## LOC100001114 (Microtubule-associated protein) in Danio rerio

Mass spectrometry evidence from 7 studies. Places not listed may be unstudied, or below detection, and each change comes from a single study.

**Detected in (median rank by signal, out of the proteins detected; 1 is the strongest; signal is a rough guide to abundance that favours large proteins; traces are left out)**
- larva — no. 280 of 6000 (1 study)
- larval trunk — no. 410 of 5700 (1 study)
- eye — no. 540 of 2700 (1 study)
- liver — no. 1400 of 5200 (1 study)
- embryo — no. 1900 of 7700 (1 study)
- PAC2 cells — no. 2800 of 6400 (1 study)
- sperm — no. 3300 of 4700 (1 study)

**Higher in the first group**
- zebrafish PAC2 embryonic cell line cultured cells | day 28 (late stationary phase) vs day 4 (early exponential phase) | 2.3x (n=3)
- zebrafish PAC2 embryonic cell line cultured cells | day 18 (early stationary phase) vs day 7 (mid-exponential phase) | 1.8x (n=3)